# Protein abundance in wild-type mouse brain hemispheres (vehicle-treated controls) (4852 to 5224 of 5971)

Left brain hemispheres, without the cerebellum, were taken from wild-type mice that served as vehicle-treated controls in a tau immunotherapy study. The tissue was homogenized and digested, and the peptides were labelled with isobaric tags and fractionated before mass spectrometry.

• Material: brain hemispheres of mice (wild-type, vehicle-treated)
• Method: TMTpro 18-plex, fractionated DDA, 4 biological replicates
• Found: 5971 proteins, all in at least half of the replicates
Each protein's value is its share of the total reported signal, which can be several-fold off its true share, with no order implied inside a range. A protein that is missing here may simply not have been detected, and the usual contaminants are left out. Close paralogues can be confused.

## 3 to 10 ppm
• 4933434E20Rik [Q8R092]
• 5031439G07Rik [Q3UE31]
• Abca1 [P41233]
• Abcc1 [O35379]
• Abcc4 [E9Q236]
• Ablim3 [Q69ZX8]
• Acad10 [Q8K370]
• Ace2 [Q8R0I0]
• Adgra1 [Q8C4G9]
• Adi1 [Q99JT9]
• Adissp [Q9D1K7]
• Agps [Q8C0I1]
• Aldh1a2 [Q62148]
• Amfr [Q9R049]
• Amotl1 [Q9D4H4]
• Ankh [Q9JHZ2]
• Ankib1 [Q6ZPS6]
• Ankle2 [Q6P1H6]
• Ankrd46 [Q8BTZ5]
• Ankrd50 [A6H6J9]
• Ap4e1 [Q80V94]
• Arhgap10 [Q6Y5D8]
• Arhgef40 [Q3UPH7]
• Arl5a/Arl5b [Q80ZU0]
• Atf2 [P16951]
• Atg13 [Q91YI1]
• Atrn [Q9WU60]
• Bad [Q61337]
• Bag1 [Q60739]
• Bax [Q07813]
• Bcl2l1 [Q64373]
• Bdnf [P21237]
• Bloc1s1 [O55102]
• Bloc1s2 [Q9CWG9]
• Brap [Q99MP8]
• Ca10 [P61215]
• Capg [P24452]
• Carhsp1 [Q9CR86]
• Caskin2 [Q8VHK1]
• Cav2 [Q9WVC3]
• Cbfb [Q08024]
• Cbs [Q91WT9]
• Ccdc50 [Q810U5]
• Ccdc85a [Q5SP85]
• Ccp110 [Q7TSH4]
• Ccser1 [Q8C0C4]
• Cd2ap [Q9JLQ0]
• Cdh20 [Q9Z0M3]
• Cdr2l [A2A6T1]
• Cep76 [Q0VEJ0]
• Cep97 [Q9CZ62]
• Chchd2 [Q9D1L0]
• Chchd7 [Q8K2Q5]
• Ciao2b [Q9D187]
• Clcc1 [Q99LI2]
• Cldn12 [Q9ET43]
• Clip3 [B9EHT4]
• Cmc2 [Q8K199]
• Cnot11 [Q9CWN7]
• Cntn6 [Q9JMB8]
• Cobll1 [Q3UMF0]
• Cog1 [Q9Z160]
• Cog5 [Q8C0L8]
• Cog6 [Q8R3I3]
• Col18a1 [P39061]
• Coq8a [Q60936]
• Cox4i2 [Q91W29]
• Cpeb2 [Q812E0]
• Crabp1 [P62965]
• Creb1 [Q01147]
• Crppa [Q5RJG7]
• Ctbp2 [P56546]
• Ctdp1 [Q7TSG2]
• Cyth1 [Q9QX11]
• D17h6s53e [Q9Z1R4]
• Dao [P18894]
• Dapk1 [Q80YE7]
• Dazap1 [Q9JII5]
• Dbr1 [Q923B1]
• Dcaf11 [Q91VU6]
• Dctn5 [Q9QZB9]
• Dcxr [Q91X52]
• Dda1 [Q9D9Z5]
• Dgat1 [Q9Z2A7]
• Dhx57 [Q6P5D3]
• Diablo [Q9JIQ3]
• Dipk1b [Q99ML4]
• Dixdc1 [Q80Y83]
• Dkk3 [Q9QUN9]
• Dnajc10 [Q9DC23]
• Dnajc2 [P54103]
• Dnajc24 [Q91ZF0]
• Dock5 [B2RY04]
• Dop1a [Q8BL99]
• Dpcd [Q8BPA8]
• Dvl3 [Q61062]
• Eef1akmt1 [Q9CY45]
• Efr3a [Q8BG67]
• Ehd2 [Q8BH64]
• Eif4e2 [Q8BMB3]
• Elfn1 [Q8C8T7]
• Epha5 [Q60629]
• Ephb6 [O08644]
• Erap1 [Q9EQH2]
• Erbb4 [Q61527]
• Ercc4 [Q9QZD4]
• Erich3 [F6QRE9]
• Exosc10 [P56960]
• Fads1 [Q920L1]
• Faim [Q9WUD8]
• Fam3c [Q91VU0]
• Fars2 [Q99M01]
• Fbxl15 [Q91W61]
• Fchsd2 [Q3USJ8]
• Fgfr3 [Q61851]
• Fgg [Q8VCM7]
• Fkbp1b [Q9Z2I2]
• Fnip1 [Q68FD7]
• Foxk2 [Q3UCQ1]
• Frs3 [Q91WJ0]
• Fyco1 [Q8VDC1]
• Gabrd [P22933]
• Galk2 [Q68FH4]
• Gas2l1 [Q8JZP9]
• Gatc [Q8CBY0]
• Gbp2 [Q9Z0E6]
• Gfer [P56213]
• Gjc2 [Q8BQU6]
• Glcci1 [Q8K3I9]
• Glmn [Q8BZM1]
• Gng3 [P63216]
• Golim4 [Q8BXA1]
• Gorasp1 [Q91X51]
• Gpld1 [O70362]
• Gpr155 [A2AWR3]
• Grid1 [Q61627]
• Grin2d [Q03391]
• Grk3 [Q3UYH7]
• Gsg1l [D3Z7H4]
• Gtf2f1 [Q3THK3]
• Gusb [P12265]
• Haghl [Q9DB32]
• Hdac1 [O09106]
• Hhatl [Q9D1G3]
• Hikeshi [Q9DD02]
• Hmg20a [Q9DC33]
• Ift46 [Q9DB07]
• Igf1r [Q60751]
• Ighg3 [P03987]
• Igsf1 [Q7TQA1]
• Ikbkb [O88351]
• Il6st [Q00560]
• Irf3 [P70671]
• Irs2 [P81122]
• Itprid2 [Q922B9]
• Jak1 [P52332]
• Josd2 [Q9CR30]
• Kcnip2 [Q9JJ69]
• Kcnt1 [Q6ZPR4]
• Kif13b [E9Q4K7]
• Kng1 [O08677]
• Lamb1 [P02469]
• Lamtor2 [Q9JHS3]
• Larp6 [Q8BN59]
• Lbh [Q9CX60]
• Ldlr [P35951]
• Limk1 [P53668]
• Lingo2 [Q3URE9]
• Lpcat1 [Q3TFD2]
• Lrch1 [P62046]
• Lrrk2 [Q5S006]
• Lrtm2 [Q8BGX3]
• Lsg1 [Q3UM18]
• Lsm3 [P62311]
• Luzp2 [Q8BGY3]
• Lynx1 [P0DP60]
• Mad1l1 [Q9WTX8]
• Maged2 [Q9ER67]
• Mageh1 [Q9NWG9]
• Man2b1 [O09159]
• Map2k5 [Q9WVS7]
• Map3k10 [Q66L42]
• Mapkapk2/Mapkapk3 [P49138]
• Mavs [Q8VCF0]
• Mb21d2 [Q8C525]
• Mctp1 [E9PV86]
• Mcur1 [Q9CXD6]
• Meak7 [Q8K0P3]
• Mef2d [Q63943]
• Meis2 [P97367]
• Mfsd5 [Q921Y4]
• Mfsd6 [Q8CBH5]
• Mgst3 [Q9CPU4]
• Mier1 [Q5UAK0]
• Mmaa [Q8C7H1]
• Mrpl55 [Q9CZ83]
• Mrps35 [Q8BJZ4]
• Msi1 [Q61474]
• Msto1 [Q2YDW2]
• Mta3 [Q924K8]
• Mtcl1 [Q3UHU5]
• Mtus2 [Q3UHD3]
• Mvb12b [Q6KAU4]
• Myl9 [Q9CQ19]
• Myo9a [Q8C170]
• Naprt [Q8CC86]
• Nat8l [Q3UGX3]
• Ncor1 [Q60974]
• Ndufaf5 [A2APY7]
• Nell2 [Q61220]
• Nfia [Q02780]
• Nfib [P97863]
• Nipa1 [Q8BHK1]
• Npdc1 [Q64322]
• Npepl1 [Q6NSR8]
• Nrbf2 [Q8VCQ3]
• Nsg1 [Q62092]
• Ntan1 [Q64311]
• Nudt18 [Q3U2V3]
• Odr4 [Q4PJX1]
• Osbpl3 [Q9DBS9]
• Otud7a [Q8R554]
• Otud7b [B2RUR8]
• Otulin [Q3UCV8]
• Oxa1l [Q8BGA9]
• P2rx7 [Q9Z1M0]
• Pcdh8 [Q7TSK3]
• Pcdhb17 [Q91VD8]
• Pcid2 [Q8BFV2]
• Pcmtd1 [P59913]
• Pcna [P17918]
• Pdcl [Q9DBX2]
• Pde1c [Q64338]
• Pdgfrb [P05622]
• Pdlim4 [P70271]
• Pecam1 [Q08481]
• Phf14 [Q9D4H9]
• Phip [Q8VDD9]
• Phlda3 [Q9WV95]
• Phldb1 [Q6PDH0]
• Phlpp1 [Q8CHE4]
• Pid1 [Q3UBG2]
• Pik3ca [P42337]
• Pja2 [Q80U04]
• Pld1 [Q9Z280]
• Plekhg5 [Q66T02]
• Plekho2 [Q8K124]
• Pltp [P55065]
• Plxdc2 [Q9DC11]
• Pnkp [Q9JLV6]
• Podxl2 [Q8CAE9]
• Pogz [Q8BZH4]
• Pon3 [Q62087]
• Porcn [Q9JJJ7]
• Ppp1r3d [A2AJW4]
• Prr12 [E9PYL2]
• Ptar1 [A0A494B9V8]
• Ptdss1 [Q99LH2]
• Ptpn13 [Q64512]
• Pxn [Q8VI36]
• Pym1 [Q8CHP5]
• Q9CRC3 (UPF0235 protein C15orf40 homolog)
• Qrich1 [Q3UA37]
• Rab3ip [Q68EF0]
• Rabl2 [E9Q9D5]
• Raf1 [Q99N57]
• Rap2c/Rap2a [Q8BU31]
• Rbm22 [Q8BHS3]
• Rbm5 [Q91YE7]
• Rcan1 [Q9JHG6]
• Reep1 [Q8BGH4]
• Rell1 [Q8K2J7]
• Rem2 [Q8VEL9]
• Rgs19 [Q9CX84]
• Rgs3 [Q9DC04]
• Ring1 [O35730]
• Riox1 [Q9JJF3]
• Rnf113a2 [Q14B01]
• Rnf114 [Q9ET26]
• Rpe [Q8VEE0]
• Rps6kb1 [Q8BSK8]
• S100a16 [Q9D708]
• Scaf11 [A0A2I3BQU5]
• Scaf8 [Q6DID3]
• Scamp2 [Q9ERN0]
• Scaper [F8VQ70]
• Scn3a [A2ASI5]
• Scn3b [Q8BHK2]
• Scn7a [B1AYL1]
• Sdf2 [Q9DCT5]
• Sdhaf4 [Q8BTE0]
• Sec23b [Q9D662]
• Sec61a1 [P61620]
• Selenow [P63300]
• Sema4b [Q62179]
• Sez6 [Q7TSK2]
• Sh2d3c [Q9QZS8]
• Sh3bp5l [Q99LH9]
• Slc13a5 [Q67BT3]
• Slc23a2 [Q9EPR4]
• Slc24a3 [Q99PD7]
• Slc24a4 [Q8CGQ8]
• Slc5a7 [Q8BGY9]
• Slc9a7 [Q8BLV3]
• Slitrk3 [Q810B9]
• Smg6 [P61406]
• Smg8 [Q8VE18]
• Sowahc [Q8C0J6]
• Stag1 [Q9D3E6]
• Stambpl1 [Q76N33]
• Stmn4 [P63042]
• Ston2 [Q8BZ60]
• Stx18 [Q8VDS8]
• Sugct [Q7TNE1]
• Surf4 [Q64310]
• Synpo2 [Q91YE8]
• Sytl2 [Q99N50]
• Tax1bp3 [Q9DBG9]
• Tbc1d7 [Q9D0K0]
• Tbck [Q8BM85]
• Tcf20 [Q9EPQ8]
• Tdrp [Q8C5P7]
• Tecpr2 [Q3UH45]
• Terf2 [O35144]
• Tgoln1/Tgoln2 [Q62313]
• Thbs4 [Q9Z1T2]
• Thoc3 [Q8VE80]
• Thra [P63058]
• Thsd7a [Q69ZU6]
• Tmem132e [Q6IEE6]
• Tmem165 [P52875]
• Tmem205 [Q91XE8]
• Tmem70 [Q921N7]
• Tmem87a [Q8BXN9]
• Tmub1 [Q9JMG3]
• Tns3 [Q5SSZ5]
• Top3b [Q9Z321]
• Tor1a [Q9ER39]
• Traf3ip1 [Q149C2]
• Trappc2l [Q9JME7]
• Trhde [Q8K093]
• Trip10 [Q8CJ53]
• Trmt61a [Q80XC2]
• Trrap [Q80YV3]
• Tsc22d3 [Q9Z2S7]
• Ttc9c [Q810A3]
• Txnl4a [P83877]
• Ubap2 [Q91VX2]
• Ube2j1 [Q9JJZ4]
• Unc5a [Q8K1S4]
• Unc5c [O08747]
• Unc80 [Q8BLN6]
• Usp30 [Q3UN04]
• Usp35 [M0QWN7]
• Utp18 [Q5SSI6]
• Vma21 [Q78T54]
• Vmp1 [Q99KU0]
• Washc3 [Q9CR27]
• Wdr12 [Q9JJA4]
• Wdr18 [Q4VBE8]
• Wdr20 [Q3UWE6]
• Wdr24 [Q8CFJ9]
• Wwc1 [Q5SXA9]
• Xdh [Q00519]
• Xpo6 [Q924Z6]
• Zc3h11a [Q6NZF1]
• Zc3h4 [Q6ZPZ3]
• Zfand2b [Q91X58]
• Zfyve19 [Q9DAZ9]
• Znf330 [Q922H9]
• Znf365 [Q8BG89]
• Znf593 [Q9DB42]
• Zng1 [Q8VEH6]